VIT_01s0026g01650 – Mitochondrial outer membrane protein porin of 36 kDa, Vitis vinifera [F6HPF2]

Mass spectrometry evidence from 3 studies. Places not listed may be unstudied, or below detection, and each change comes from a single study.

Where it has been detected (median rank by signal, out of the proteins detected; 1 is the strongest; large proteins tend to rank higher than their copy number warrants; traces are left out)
- leaf petiole (Vitis vinifera with Grapevine red blotch virus) — no. 170 of 4000 (1 study)
- berry skin (Vitis vinifera with Vitis labrusca) — no. 81 of 820 (1 study)
- leaf (Vitis vinifera with Grapevine red blotch virus) — no. 170 of 3000 (1 study)
- leaf — no. 160 of 2900 (1 study)
- berry skin — no. 110 of 1000 (1 study)
- leaf petiole — no. 220 of 3900 (1 study)
- berry skin (Vitis vinifera with Vitis berlandieri with Vitis riparia) — no. 140 of 1000 (1 study)
- young leaf — no. 240 of 2400 (1 study)
- young leaf (Vitis vinifera with Grapevine red blotch virus) — no. 250 of 2400 (1 study)
- berry mesocarp — no. 200 of 1400 (1 study)